Title: PE O-18:2_16:1

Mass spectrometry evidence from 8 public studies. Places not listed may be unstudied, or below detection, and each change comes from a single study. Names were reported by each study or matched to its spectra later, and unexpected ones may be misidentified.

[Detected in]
- HEK293 cells (Homo sapiens) | 1 study
- tongue (Homo sapiens) | 1 study
- HCT116 spheroids (Homo sapiens) | 1 study
- HT-29 spheroids (Homo sapiens) | 1 study
- PANC-1 cells (Homo sapiens) | 1 study
- dorsolateral prefrontal cortex (Homo sapiens) | 1 study
- brain (Mus musculus) | 1 study
- eye (Mus musculus) | 1 study
- retina (Mus musculus) | 1 study
- optic chiasm (Xenopus laevis) | 1 study
- optic tectum (Xenopus laevis) | 1 study

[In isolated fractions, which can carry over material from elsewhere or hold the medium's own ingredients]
- SK-MEL-28 cells, extracellular vesicles (Homo sapiens) | 1 study

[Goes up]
- Fads2 knockout vs wild type, in brain of 8-10 week old male C57BL/6J mice: 2.2-fold (n=3)
- gemcitabine-resistant vs control, in human Panc1 pancreatic ductal adenocarcinoma cells: 2.5-fold (n=3)